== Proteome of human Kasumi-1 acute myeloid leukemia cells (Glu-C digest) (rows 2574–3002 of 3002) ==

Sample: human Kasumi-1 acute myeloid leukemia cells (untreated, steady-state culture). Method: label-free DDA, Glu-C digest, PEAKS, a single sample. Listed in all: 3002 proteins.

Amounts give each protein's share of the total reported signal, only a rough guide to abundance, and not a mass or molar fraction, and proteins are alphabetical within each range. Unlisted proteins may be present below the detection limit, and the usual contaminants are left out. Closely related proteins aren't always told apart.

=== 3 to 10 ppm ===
* AAAS – Aladin
* ACAP2 – Arf-GAP with coiled-coil, ANK repeat and PH domain-containing protein 2
* ACOT8 – Acyl-coenzyme A thioesterase 8
* ACP6 – Lysophosphatidic acid phosphatase type 6
* ACSM3 – Acyl-coenzyme A synthetase ACSM3, mitochondrial
* ACTR1B – Beta-centractin
* ADAM10 – Disintegrin and metalloproteinase domain-containing protein 10
* ADPRS – ADP-ribosylhydrolase ARH3
* AGGF1 – Angiogenic factor with G patch and FHA domains 1
* AGO2 – Protein argonaute-2
* ALDH3A2 – Aldehyde dehydrogenase family 3 member A2
* ALOX12 – Polyunsaturated fatty acid lipoxygenase ALOX12
* ANTXR2 – Anthrax toxin receptor 2
* AP1B1 – AP-1 complex subunit beta-1
* APOOL – MICOS complex subunit MIC27
* ARHGAP25 – Rho GTPase-activating protein 25
* ARID1A – AT-rich interactive domain-containing protein 1A
* ARID4A – AT-rich interactive domain-containing protein 4A
* ARSB – Arylsulfatase B
* ASNS – Asparagine synthetase [glutamine-hydrolyzing]
* ATF6 – Cyclic AMP-dependent transcription factor ATF-6 alpha
* ATF7IP – Activating transcription factor 7-interacting protein 1
* ATP6V1G1 – V-type proton ATPase subunit G 1
* B3GLCT – Beta-1,3-glucosyltransferase
* BAP1 – Ubiquitin carboxyl-terminal hydrolase BAP1
* BICD2 – Protein bicaudal D homolog 2
* BRF1 – Transcription factor IIIB 90 kDa subunit
* C11orf54 – Ester hydrolase C11orf54
* C2CD2L – Phospholipid transfer protein C2CD2L
* C3orf38 – Uncharacterized protein C3orf38
* CAMSAP1 – Calmodulin-regulated spectrin-associated protein 1
* CARS1 – Cysteine--tRNA ligase, cytoplasmic
* CASP2 – Caspase-2
* CASP4 – Caspase-4
* CAVIN2 – Caveolae-associated protein 2
* CBR4 – 3-oxoacyl-[acyl-carrier-protein] reductase
* CC2D1B – Coiled-coil and C2 domain-containing protein 1B
* CCDC32 – Coiled-coil domain-containing protein 32
* CCNH – Cyclin-H
* CD40 – Tumor necrosis factor receptor superfamily member 5
* CDK13 – Cyclin-dependent kinase 13
* CDK16 – Cyclin-dependent kinase 16
* CDK5RAP2 – CDK5 regulatory subunit-associated protein 2
* CEBPG – CCAAT/enhancer-binding protein gamma
* CENPF – Centromere protein F
* CEP152 – Centrosomal protein of 152 kDa
* CEP350 – Centrosome-associated protein 350
* CHAC2 – Glutathione-specific gamma-glutamylcyclotransferase 2
* CHD3 – Chromodomain-helicase-DNA-binding protein 3
* CHD7 – Chromodomain-helicase-DNA-binding protein 7
* CHEK1 – Serine/threonine-protein kinase Chk1
* CHLSN – Protein cholesin
* CKS2 – Cyclin-dependent kinases regulatory subunit 2
* CLGN – Calmegin
* CNGB1 – Cyclic nucleotide-gated channel beta-1
* CNST – Consortin
* COL1A1 – Collagen alpha-1(I) chain
* COMMD4 – COMM domain-containing protein 4
* CPD – Carboxypeptidase D
* CRADD – Death domain-containing protein CRADD
* CRCP – DNA-directed RNA polymerase III subunit RPC9
* CRYZL1 – Quinone oxidoreductase-like protein 1
* CSNK2A2 – Casein kinase II subunit alpha'
* CTR9 – RNA polymerase-associated protein CTR9 homolog
* CUTC – Copper homeostasis protein cutC homolog
* CWC25 – Pre-mRNA-splicing factor CWC25 homolog
* DACH1 – Dachshund homolog 1
* DAPK3 – Death-associated protein kinase 3
* DCAF1 – DDB1- and CUL4-associated factor 1
* DDX17 – Probable ATP-dependent RNA helicase DDX17
* DDX39B – Spliceosome RNA helicase DDX39B
* DIXDC1 – Dixin
* DNAJC17 – DnaJ homolog subfamily C member 17
* DNLZ – DNL-type zinc finger protein
* DOCK11 – Dedicator of cytokinesis protein 11
* DSN1 – Kinetochore-associated protein DSN1 homolog
* DTX3L – E3 ubiquitin-protein ligase DTX3L
* DUS2 – tRNA-dihydrouridine(20) synthase [NAD(P)+]-like
* DYNLL2 – Dynein light chain 2, cytoplasmic
* EEF2K – Eukaryotic elongation factor 2 kinase
* EHMT2 – Histone-lysine N-methyltransferase EHMT2
* EIF4H – Eukaryotic translation initiation factor 4H
* ELOA – Elongin-A
* EMD – Emerin
* ENSA – Alpha-endosulfine
* EPG5 – Ectopic P granules protein 5 homolog
* ERCC6 – DNA excision repair protein ERCC-6
* ESAM – Endothelial cell-selective adhesion molecule
* ESCO1 – N-acetyltransferase ESCO1
* EXOC6 – Exocyst complex component 6
* EZH2 – Histone-lysine N-methyltransferase EZH2
* F8A1 – 40-kDa huntingtin-associated protein
* FAF1 – FAS-associated factor 1
* FAM162A – Protein FAM162A
* FAM171A2 – Protein FAM171A2
* FAM76A – Protein FAM76A
* FAM98C – Protein FAM98C
* FARSA – Phenylalanine--tRNA ligase alpha subunit
* FCHO1 – F-BAR domain only protein 1
* FCHO2 – F-BAR domain only protein 2
* FKBP2 – Peptidyl-prolyl cis-trans isomerase FKBP2
* FKBP7 – Peptidyl-prolyl cis-trans isomerase FKBP7
* FLOT2 – Flotillin-2
* FOCAD – Focadhesin
* FOXO3 – Forkhead box protein O3
* FXR1 – RNA-binding protein FXR1
* GALNT2 – Polypeptide N-acetylgalactosaminyltransferase 2
* GATC – Glutamyl-tRNA(Gln) amidotransferase subunit C, mitochondrial
* GGA2 – ADP-ribosylation factor-binding protein GGA2
* GID8 – Glucose-induced degradation protein 8 homolog
* GINS4 – DNA replication complex GINS protein SLD5
* GLB1 – Beta-galactosidase
* GMNN – Geminin
* GNE – Bifunctional UDP-N-acetylglucosamine 2-epimerase/N-acetylmannosamine kinase
* GOLGA4 – Golgin subfamily A member 4
* GORASP1 – Golgi reassembly-stacking protein 1
* GOT1 – Aspartate aminotransferase, cytoplasmic
* GPA33 – Cell surface A33 antigen
* GPS1 – COP9 signalosome complex subunit 1
* GSKIP – GSK3B-interacting protein
* GSN – Gelsolin
* GTSE1 – G2 and S phase-expressed protein 1
* HAGH – Hydroxyacylglutathione hydrolase, mitochondrial
* HAT1 – Histone acetyltransferase type B catalytic subunit
* HEXA – Beta-hexosaminidase subunit alpha
* HPF1 – Histone PARylation factor 1
* HPS5 – BLOC-2 complex member HPS5
* HSPBAP1 – HSPB1-associated protein 1
* ICAM5 – Intercellular adhesion molecule 5
* IFI35 – Interferon-induced 35 kDa protein
* IL16 – Pro-interleukin-16
* IL18R1 – Interleukin-18 receptor 1
* IL2RG – Cytokine receptor common subunit gamma
* IMP3 – U3 small nucleolar ribonucleoprotein protein IMP3
* INO80 – Chromatin-remodeling ATPase INO80
* INTS1 – Integrator complex subunit 1
* INTS3 – Integrator complex subunit 3
* INTS9 – Integrator complex subunit 9
* IPO9 – Importin-9
* IRAG2 – Inositol 1,4,5-triphosphate receptor associated 2
* IRF5 – Interferon regulatory factor 5
* ITGB1 – Integrin beta-1
* JMJD6 – Bifunctional arginine demethylase and lysyl-hydroxylase JMJD6
* JUNB – Transcription factor JunB
* KAT6B – Histone acetyltransferase KAT6B
* KCNQ5 – Potassium voltage-gated channel subfamily KQT member 5
* KDM5A – Lysine-specific demethylase 5A
* KNSTRN – Small kinetochore-associated protein
* KPNA3 – Importin subunit alpha-4
* LACTB2 – Endoribonuclease LACTB2
* LAMTOR4 – Ragulator complex protein LAMTOR4
* LEF1 – Lymphoid enhancer-binding factor 1
* LRRC20 – Leucine-rich repeat-containing protein 20
* LRRC8C – Volume-regulated anion channel subunit LRRC8C
* LRWD1 – Leucine-rich repeat and WD repeat-containing protein 1
* LSM14B – Protein LSM14 homolog B
* LTN1 – E3 ubiquitin-protein ligase listerin
* MADD – MAP kinase-activating death domain protein
* MAFG – Transcription factor MafG
* MAN2C1 – Alpha-mannosidase 2C1
* MANBA – Beta-mannosidase
* MAP2K6 – Dual specificity mitogen-activated protein kinase kinase 6
* MAP2K7 – Dual specificity mitogen-activated protein kinase kinase 7
* MAPRE2 – Microtubule-associated protein RP/EB family member 2
* MATK – Megakaryocyte-associated tyrosine-protein kinase
* MBD4 – Methyl-CpG-binding domain protein 4
* MCRS1 – Microspherule protein 1
* MCU – Calcium uniporter protein, mitochondrial
* MDFI – MyoD family inhibitor
* MED1 – Mediator of RNA polymerase II transcription subunit 1
* MED24 – Mediator of RNA polymerase II transcription subunit 24
* MORC2 – ATPase MORC2
* MORC3 – MORC family CW-type zinc finger protein 3
* MPRIP – Myosin phosphatase Rho-interacting protein
* MRPL13 – Large ribosomal subunit protein uL13m
* MRPL18 – Large ribosomal subunit protein uL18m
* MRPL48 – Large ribosomal subunit protein mL48
* MRPS12 – Small ribosomal subunit protein uS12m
* MRPS18B – Small ribosomal subunit protein mS40
* MTHFSD – Methenyltetrahydrofolate synthase domain-containing protein
* MTMR1 – Phosphatidylinositol-3-phosphate phosphatase MTMR1
* MTMR3 – Phosphatidylinositol-3,5-bisphosphate 3-phosphatase MTMR3
* MVK – Mevalonate kinase
* NAGK – N-acetyl-D-glucosamine kinase
* NBAS – NBAS subunit of NRZ tethering complex
* NCAM2 – Neural cell adhesion molecule 2
* NCF4 – Neutrophil cytosol factor 4
* NCK2 – Cytoplasmic protein NCK2
* NCSTN – Nicastrin
* NDUFAF2 – NADH dehydrogenase [ubiquinone] 1 alpha subcomplex assembly factor 2
* NDUFS2 – NADH dehydrogenase [ubiquinone] iron-sulfur protein 2, mitochondrial
* NDUFS4 – NADH dehydrogenase [ubiquinone] iron-sulfur protein 4, mitochondrial
* NDUFV1 – NADH dehydrogenase [ubiquinone] flavoprotein 1, mitochondrial
* NECTIN2 – Nectin-2
* NELFCD – Negative elongation factor C/D
* NFATC2 – Nuclear factor of activated T-cells, cytoplasmic 2
* NFXL1 – NF-X1-type zinc finger protein NFXL1
* NHLRC2 – NHL repeat-containing protein 2
* NKTR – NK-tumor recognition protein
* NOSIP – Nitric oxide synthase-interacting protein
* NPLOC4 – Nuclear protein localization protein 4 homolog
* NRBF2 – Nuclear receptor-binding factor 2
* NSL1 – Kinetochore-associated protein NSL1 homolog
* NUP42 – Nucleoporin NUP42
* OGA – Protein O-GlcNAcase
* OGFOD1 – Prolyl 3-hydroxylase OGFOD1
* OGFOD2 – 2-oxoglutarate and iron-dependent oxygenase domain-containing protein 2
* OMA1 – Metalloendopeptidase OMA1, mitochondrial
* PAPSS2 – Bifunctional 3'-phosphoadenosine 5'-phosphosulfate synthase 2
* PASK – PAS domain-containing serine/threonine-protein kinase
* PATZ1 – POZ-, AT hook-, and zinc finger-containing protein 1
* PCCB – Propionyl-CoA carboxylase beta chain, mitochondrial
* PHLDB1 – Pleckstrin homology-like domain family B member 1
* PI4KA – Phosphatidylinositol 4-kinase alpha
* PIK3CG – Phosphatidylinositol 4,5-bisphosphate 3-kinase catalytic subunit gamma isoform
* PIKFYVE – 1-phosphatidylinositol 3-phosphate 5-kinase
* PIP4K2B – Phosphatidylinositol 5-phosphate 4-kinase type-2 beta
* PKN2 – Serine/threonine-protein kinase N2
* PLCG2 – 1-phosphatidylinositol 4,5-bisphosphate phosphodiesterase gamma-2
* PLOD3 – Multifunctional procollagen lysine hydroxylase and glycosyltransferase LH3
* PMPCA – Mitochondrial-processing peptidase subunit alpha
* PMS1 – PMS1 protein homolog 1
* POC1A – POC1 centriolar protein homolog A
* POGLUT3 – Protein O-glucosyltransferase 3
* POLR1B – DNA-directed RNA polymerase I subunit RPA2
* POLR1F – DNA-directed RNA polymerase I subunit RPA43
* POLR2E – DNA-directed RNA polymerases I, II, and III subunit RPABC1
* PON2 – Serum paraoxonase/arylesterase 2
* PPCDC – Phosphopantothenoylcysteine decarboxylase
* PPIL4 – Peptidyl-prolyl cis-trans isomerase-like 4
* PPM1A – Protein phosphatase 1A
* PPP1R2 – Protein phosphatase inhibitor 2
* PPP1R21 – Protein phosphatase 1 regulatory subunit 21
* PRAM1 – PML-RARA-regulated adapter molecule 1
* PRC1 – Protein regulator of cytokinesis 1
* PREP – Prolyl endopeptidase
* PRKAR1B – cAMP-dependent protein kinase type I-beta regulatory subunit
* PRKAR2B – cAMP-dependent protein kinase type II-beta regulatory subunit
* PRPF6 – Pre-mRNA-processing factor 6
* PRR14L – Protein PRR14L
* PRXL2A – Peroxiredoxin-like 2A
* PSD4 – PH and SEC7 domain-containing protein 4
* PSMB2 – Proteasome subunit beta type-2
* PSMD13 – 26S proteasome non-ATPase regulatory subunit 13
* PSMG2 – Proteasome assembly chaperone 2
* PTEN – Phosphatidylinositol 3,4,5-trisphosphate 3-phosphatase and dual-specificity protein phosphatase PTEN
* PTK7 – Inactive tyrosine-protein kinase 7
* PTMS – Parathymosin
* PTPN2 – Tyrosine-protein phosphatase non-receptor type 2
* PTPRCAP – Protein tyrosine phosphatase receptor type C-associated protein
* PTPRG – Receptor-type tyrosine-protein phosphatase gamma
* PTRH1 – Peptidyl-tRNA hydrolase
* PUM1 – Pumilio homolog 1
* PYGO2 – Pygopus homolog 2
* QRSL1 – Glutamyl-tRNA(Gln) amidotransferase subunit A, mitochondrial
* RAB3GAP2 – Rab3 GTPase-activating protein non-catalytic subunit
* RABEPK – Rab9 effector protein with kelch motifs
* RABL6 – Rab-like protein 6
* RAD51 – DNA repair protein RAD51 homolog 1
* RAF1 – RAF proto-oncogene serine/threonine-protein kinase
* RARS1 – Arginine--tRNA ligase, cytoplasmic
* RBM19 – Probable RNA-binding protein 19
* RDH13 – Retinol dehydrogenase 13
* REXO5 – RNA exonuclease 5
* RFX7 – DNA-binding protein RFX7
* RGS10 – Regulator of G-protein signaling 10
* RINT1 – RAD50-interacting protein 1
* RMC1 – Regulator of MON1-CCZ1 complex
* RMI1 – RecQ-mediated genome instability protein 1
* RNF181 – E3 ubiquitin-protein ligase RNF181
* RNF187 – E3 ubiquitin-protein ligase RNF187
* RNF31 – E3 ubiquitin-protein ligase RNF31
* RPL18A – Large ribosomal subunit protein eL20
* RPRD1A – Regulation of nuclear pre-mRNA domain-containing protein 1A
* RPS6KA5 – Ribosomal protein S6 kinase alpha-5
* RPTOR – Regulatory-associated protein of mTOR
* RUFY2 – RUN and FYVE domain-containing protein 2
* RUNDC1 – RUN domain-containing protein 1
* SAMHD1 – Deoxynucleoside triphosphate triphosphohydrolase SAMHD1
* SATB1 – DNA-binding protein SATB1
* SCAF8 – SR-related and CTD-associated factor 8
* SCD5 – Stearoyl-CoA desaturase 5
* SCLY – Selenocysteine lyase
* SCYL2 – SCY1-like protein 2
* SEC24D – Protein transport protein Sec24D
* SEM1 – 26S proteasome complex subunit SEM1
* SENP8 – Sentrin-specific protease 8
* SFSWAP – Splicing factor, suppressor of white-apricot homolog
* SGF29 – SAGA-associated factor 29
* SHCBP1 – SHC SH2 domain-binding protein 1
* SLC16A10 – Monocarboxylate transporter 10
* SLC1A4 – Neutral amino acid transporter A
* SMG7 – Nonsense-mediated mRNA decay factor SMG7
* SMG9 – Nonsense-mediated mRNA decay factor SMG9
* SNX15 – Sorting nexin-15
* SPG7 – Mitochondrial inner membrane m-AAA protease component paraplegin
* SPRYD4 – SPRY domain-containing protein 4
* SQLE – Squalene monooxygenase
* SQOR – Sulfide:quinone oxidoreductase, mitochondrial
* SRGAP2 – SLIT-ROBO Rho GTPase-activating protein 2
* SRP9 – Signal recognition particle 9 kDa protein
* STAT6 – Signal transducer and activator of transcription 6
* STMN3 – Stathmin-3
* STT3B – Dolichyl-diphosphooligosaccharide--protein glycosyltransferase subunit STT3B
* SVIL – Supervillin
* SVIP – Small VCP/p97-interacting protein
* SYNJ2BP – Synaptojanin-2-binding protein
* TADA3 – Transcriptional adapter 3
* TAF3 – Transcription initiation factor TFIID subunit 3
* TANC1 – Protein TANC1
* TANK – TRAF family member-associated NF-kappa-B activator
* TARS2 – Threonine--tRNA ligase, mitochondrial
* TBK1 – Serine/threonine-protein kinase TBK1
* TCAF1 – TRPM8 channel-associated factor 1
* TCF25 – Ribosome quality control complex subunit TCF25
* TERF2IP – Telomeric repeat-binding factor 2-interacting protein 1
* TGS1 – Trimethylguanosine synthase
* THOC7 – THO complex subunit 7
* TIAL1 – Nucleolysin TIAR
* TIMM13 – Mitochondrial import inner membrane translocase subunit Tim13
* TIPIN – TIMELESS-interacting protein
* TK2 – Thymidine kinase 2, mitochondrial
* TM9SF3 – Transmembrane 9 superfamily member 3
* TMEM106B – Transmembrane protein 106B
* TMEM115 – Transmembrane protein 115
* TMEM43 – Transmembrane protein 43
* TMPPE – Transmembrane protein with metallophosphoesterase domain
* TOM1L1 – TOM1-like protein 1
* TOR3A – Torsin-3A
* TP53RK – EKC/KEOPS complex subunit TP53RK
* TPMT – Thiopurine S-methyltransferase
* TRADD – Tumor necrosis factor receptor type 1-associated DEATH domain protein
* TRAPPC11 – Trafficking protein particle complex subunit 11
* TRAPPC4 – Trafficking protein particle complex subunit 4
* TRAPPC8 – Trafficking protein particle complex subunit 8
* TRIM24 – Transcription intermediary factor 1-alpha
* TRIM26 – Tripartite motif-containing protein 26
* TRIM4 – E3 ubiquitin-protein ligase TRIM4
* TRMT2A – tRNA (uracil-5-)-methyltransferase homolog A
* TRPV2 – Transient receptor potential cation channel subfamily V member 2
* TRUB1 – Pseudouridylate synthase TRUB1
* TSC22D1 – TSC22 domain family protein 1
* TSC22D3 – TSC22 domain family protein 3
* TSR1 – Pre-rRNA-processing protein TSR1 homolog
* TTC4 – Tetratricopeptide repeat protein 4
* UBE3C – Ubiquitin-protein ligase E3C
* UBN1 – Ubinuclein-1
* UBOX5 – RING finger protein 37
* UBR5 – E3 ubiquitin-protein ligase UBR5
* UMPS – Uridine 5'-monophosphate synthase
* UQCC1 – Ubiquinol-cytochrome c reductase complex assembly factor 1
* USE1 – Vesicle transport protein USE1
* USP13 – Ubiquitin carboxyl-terminal hydrolase 13
* USP28 – Ubiquitin carboxyl-terminal hydrolase 28
* USP47 – Ubiquitin carboxyl-terminal hydrolase 47
* UTP15 – U3 small nucleolar RNA-associated protein 15 homolog
* VEZF1 – Vascular endothelial zinc finger 1
* VIPAS39 – Spermatogenesis-defective protein 39 homolog
* VPS33A – Vacuolar protein sorting-associated protein 33A
* VPS36 – Vacuolar protein-sorting-associated protein 36
* VPS51 – Vacuolar protein sorting-associated protein 51 homolog
* WAC – WW domain-containing adapter protein with coiled-coil
* WASHC3 – WASH complex subunit 3
* WDR26 – WD repeat-containing protein 26
* WDR3 – WD repeat-containing protein 3
* WDR37 – WD repeat-containing protein 37
* WDR74 – WD repeat-containing protein 74
* WDSUB1 – WD repeat, SAM and U-box domain-containing protein 1
* XPC – DNA repair protein complementing XP-C cells
* YES1 – Tyrosine-protein kinase Yes
* ZBTB9 – Zinc finger and BTB domain-containing protein 9
* ZFAND3 – AN1-type zinc finger protein 3
* ZFYVE19 – Abscission/NoCut checkpoint regulator
* ZMYM4 – Zinc finger MYM-type protein 4
* ZNF143 – Zinc finger protein 143
* ZNF217 – Zinc finger protein 217
* ZNF281 – Zinc finger protein 281
* ZNF8 – Zinc finger protein 8
* ZZZ3 – ZZ-type zinc finger-containing protein 3

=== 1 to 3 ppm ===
* AAMP – Angio-associated migratory cell protein
* ACOT9 – Acyl-coenzyme A thioesterase 9, mitochondrial
* ALPK3 – Alpha-protein kinase 3
* ANPEP – Aminopeptidase N
* ARHGEF11 – Rho guanine nucleotide exchange factor 11
* ASPSCR1 – Tether containing UBX domain for GLUT4
* ATG2A – Autophagy-related protein 2 homolog A
* ATP2B1 – Plasma membrane calcium-transporting ATPase 1
* ATRN – Attractin
* BAG5 – BAG family molecular chaperone regulator 5
* BAZ2B – Bromodomain adjacent to zinc finger domain protein 2B
* BRAT1 – Integrator complex assembly factor BRAT1
* BTN3A3 – Butyrophilin subfamily 3 member A3
* CCDC9 – Coiled-coil domain-containing protein 9
* CCT5 – T-complex protein 1 subunit epsilon
* CD109 – CD109 antigen
* CENPO – Centromere protein O
* CEP72 – Centrosomal protein of 72 kDa
* CHD1L – Chromodomain-helicase-DNA-binding protein 1-like
* CINP – Cyclin-dependent kinase 2-interacting protein
* CIP2A – Protein CIP2A
* CRACD – Capping protein-inhibiting regulator of actin dynamics
* DDHD2 – Triacylglycerol hydrolase DDHD2
* DPH1 – 2-(3-amino-3-carboxypropyl)histidine synthase subunit 1
* DPH3 – Diphthamide biosynthesis protein 3
* HACD3 – Very-long-chain (3R)-3-hydroxyacyl-CoA dehydratase 3
* KANSL2 – KAT8 regulatory NSL complex subunit 2
* KRIT1 – Krev interaction trapped protein 1
* LIN9 – Protein lin-9 homolog
* LY75 – Lymphocyte antigen 75
* LZIC – Protein LZIC
* MFSD6 – Major facilitator superfamily domain-containing protein 6
* MRPS23 – Small ribosomal subunit protein mS23
* MSI2 – RNA-binding protein Musashi homolog 2
* NCAPD3 – Condensin-2 complex subunit D3
* NT5DC1 – 5'-nucleotidase domain-containing protein 1
* PIK3CD – Phosphatidylinositol 4,5-bisphosphate 3-kinase catalytic subunit delta isoform
* PLD4 – 5'-3' exonuclease PLD4
* PLXND1 – Plexin-D1
* RAB6B – Ras-related protein Rab-6B
* RASGRP2 – RAS guanyl-releasing protein 2
* SLC2A1 – Solute carrier family 2, facilitated glucose transporter member 1
* TNFRSF10B – Tumor necrosis factor receptor superfamily member 10B
* TNS3 – Tensin-3
* TTC5 – Tetratricopeptide repeat protein 5
* TYK2 – Non-receptor tyrosine-protein kinase TYK2
* USP25 – Ubiquitin carboxyl-terminal hydrolase 25
* YTHDC1 – YTH domain-containing protein 1
* ZC3H7B – Zinc finger CCCH domain-containing protein 7B

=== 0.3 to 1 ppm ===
* RAD23B – UV excision repair protein RAD23 homolog B